# LOC_Os11g17610 – ATP-dependent (S)-NAD(P)H-hydrate dehydratase in Oryza sativa

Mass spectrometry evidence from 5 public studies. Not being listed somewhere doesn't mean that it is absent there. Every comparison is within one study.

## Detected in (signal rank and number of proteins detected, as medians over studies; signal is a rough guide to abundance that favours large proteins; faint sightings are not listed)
* leaf (Oryza sativa with Magnaporthe oryzae)  #750 of 2300 (1 study)
* seed  #1500 of 6000 (1 study)
* leaf  #3000 of 6800 (4 studies, 1200 to 3500)
* shoot (Oryza sativa with Rhizoctonia solani)  #2600 of 4300 (1 study)
* shoot  #2700 of 4300 (1 study)

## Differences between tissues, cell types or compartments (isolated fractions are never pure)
* seed vs leaf [Oryza sativa]: 2.8x higher (n=3)